## Gallus gallus ZNF638 Uncharacterized protein

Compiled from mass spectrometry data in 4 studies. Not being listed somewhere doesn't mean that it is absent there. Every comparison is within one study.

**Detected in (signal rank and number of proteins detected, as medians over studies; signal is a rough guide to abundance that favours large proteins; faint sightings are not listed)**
bursa of Fabricius (Gallus gallus with Reticuloendotheliosis virus)  no. 2600 of 5600 (1 study)
chondrogenic micromass culture  no. 3200 of 5900 (1 study)
midbrain  no. 4000 of 5800 (1 study)

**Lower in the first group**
day 15 vs day 1 of chondrogenic culture [chondrogenic micromass cultures from chicken embryonic limb bud chondroprogenitor cells]: 2× (n=3)
day 6 vs day 1 of chondrogenic culture [chondrogenic micromass cultures from chicken embryonic limb bud chondroprogenitor cells]: 1.6× (n=3)

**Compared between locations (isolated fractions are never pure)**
migrasomes (collagen) vs cell body [Gallus gallus embryo cells]: 4.3× lower (n=3)
migrasomes (trypsin) vs cell body [Gallus gallus embryo cells]: 2.9× lower (n=2)